Title: HNRNPA3 (Heterogeneous nuclear ribonucleoprotein A3), Macaca fascicularis

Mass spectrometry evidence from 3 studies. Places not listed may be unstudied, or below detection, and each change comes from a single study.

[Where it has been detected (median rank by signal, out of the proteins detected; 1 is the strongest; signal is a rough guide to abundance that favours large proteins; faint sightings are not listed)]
cerebral cortex  no. 200 of 5300 (1 study)
spinal cord  no. 570 of 5200 (1 study)
liver  no. 1500 of 4300 (1 study)

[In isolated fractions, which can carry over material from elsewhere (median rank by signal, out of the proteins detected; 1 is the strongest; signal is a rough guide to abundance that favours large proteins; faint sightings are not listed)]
cerebral cortex, synaptosomes  no. 2000 of 7900 (1 study)